Chlorocebus sabaeus SYNCRIP Synaptotagmin binding cytoplasmic RNA interacting protein

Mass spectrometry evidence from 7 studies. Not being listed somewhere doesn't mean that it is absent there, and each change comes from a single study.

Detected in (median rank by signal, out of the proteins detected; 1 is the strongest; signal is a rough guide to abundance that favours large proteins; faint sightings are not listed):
COS-7 cells — no. 120 of 7900 (1 study)
Vero E6 cells (Chlorocebus sabaeus with Severe acute respiratory syndrome coronavirus 2) — no. 210 of 2900 (6 studies, 94 to 500)
Vero E6 cells — no. 540 of 5100 (2 studies, 84 to 990)